Plasmodium falciparum PF3D7_1245600 Kinesin, putative

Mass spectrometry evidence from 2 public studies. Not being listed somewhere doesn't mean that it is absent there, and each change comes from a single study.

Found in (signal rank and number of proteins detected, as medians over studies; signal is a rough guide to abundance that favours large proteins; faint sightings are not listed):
* stage V gametocytes  rank 1200 of 2300 (1 study)
* cultured cells  rank 2000 of 4100 (1 study)
* gametocytes  rank 3000 of 4300 (1 study)

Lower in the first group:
* Plasmodium falciparum gametocytes in cultured human red blood cells; GD1 knockout vs wild type, day 3: 2.8× (n=5)
* Plasmodium falciparum gametocytes in cultured human red blood cells; GD1 knockout vs wild type, day 5: 3.8× (n=5)
* Plasmodium falciparum IGP2 gametocytes in cultured human red blood cells; DPL deletion vs wild type, day 6: 1.9× (n=4)
* Plasmodium falciparum IGP2 gametocytes in cultured human red blood cells; DPL deletion vs wild type, day 9: 3.8× (n=4)
* Plasmodium falciparum IGP2 gametocytes in cultured human red blood cells; DPL deletion vs wild type, day 12: 3.6× (n=4)